# Caenorhabditis elegans gld-1 – Female germline-specific tumor suppressor gld-1

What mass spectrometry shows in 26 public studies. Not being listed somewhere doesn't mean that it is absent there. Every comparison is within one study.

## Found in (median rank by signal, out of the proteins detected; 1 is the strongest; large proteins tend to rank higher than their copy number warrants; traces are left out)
* gonad  #250 of 2500 (1 study)
* whole worm  #410 of 1400 (1 study)
* whole animal  #890 of 5000 (3 studies, 860 to 1200)
* germline  #350 of 720 (1 study)
* whole body  #950 of 5200 (6 studies, 640 to 1700)
* whole organism  #950 of 3800 (5 studies, 630 to 1300)
* gravid adult  #1200 of 3400 (1 study)
* young adult  #1800 of 5200 (2 studies, 1100 to 2400)
* adult worm  #1100 of 2100 (1 study)
* L4 larva  #3200 of 6000 (1 study)

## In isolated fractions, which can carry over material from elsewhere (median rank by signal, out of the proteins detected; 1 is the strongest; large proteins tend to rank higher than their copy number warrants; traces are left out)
* whole animal, polysomes  #570 of 2900 (1 study)
* whole animal, insoluble fraction  #850 of 3900 (1 study)
* L4 larva, mitochondria  #1700 of 5900 (1 study)

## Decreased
* adult day 10 vs adult day 1, in single whole adult Caenorhabditis elegans worms: 2× (n=10)
* adult day 5 vs adult day 1, in single whole adult Caenorhabditis elegans worms: 1.7× (n=11)
* day 6 vs day 0, wild type, in insoluble protein aggregates from Caenorhabditis elegans: 8.7× (n=3)
* day 5 vs day 1 of adulthood, wild type, in whole adult C. elegans worms: 1.7× (n=4)
* day 15 vs day 1 of adulthood, wild type, in whole adult C. elegans worms: 2.8× (n=4)
* daf-2(e1370) vs wild type, both at day 15 of adulthood, in whole adult C. elegans worms: 1.6× (n=4)
* adult day 12 vs adult day 2, both control RNAi, in whole adult Caenorhabditis elegans worms fed E. coli HT115: 2.3× (n=5)
* metformin (100 mM) vs untreated, in wild-type worms, in whole wild-type Caenorhabditis elegans worms grown on E. coli: 1.5× (n=3)
* D76N β2-microglobulin expression vs control strain, in whole day-5 adult Caenorhabditis elegans (smg-1 background strain PD8120) grown at 25°C: quantified only in Control (n=3)

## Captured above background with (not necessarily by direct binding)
* gfp::lin-41 mRNA pulldown vs no-target control, in RNA pull-downs from UV-crosslinked young adult Caenorhabditis elegans lysates: quantified only in gfp::lin-41 mRNA (n=3)
* gld-1::gfp mRNA pulldown vs no-target control, in RNA pull-downs from UV-crosslinked young adult Caenorhabditis elegans lysates: quantified only in gld-1::gfp mRNA (n=3)
* GS::RPM-1 (wild-type or ligase-dead) pull-down vs GS::GFP pull-down, in mixed-stage Caenorhabditis elegans whole-animal lysates, GS-tag affinity purifications: 3.8× (n=6)
* DAF-16::TurboID pull-down in daf-2(e1370) vs control line pull-down, in streptavidin pull-downs of biotinylated proteins from whole Caenorhabditis elegans animals: 33× (n=3)
* UV-crosslinked vs non-crosslinked oligo(dT) capture, wild type, in oligo(dT) pull-downs from young adult wild-type Caenorhabditis elegans worms: 27× (n=2)
* UV-crosslinked vs non-crosslinked oligo(dT) capture, vhl-1(ok161) mutant, in oligo(dT) pull-downs from young adult vhl-1(ok161) mutant Caenorhabditis elegans worms: 20× (n=2)

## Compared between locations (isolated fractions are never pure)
* gonad vs intestine, tissue pooled from five worms, in Caenorhabditis elegans: 5.8× higher (n=4)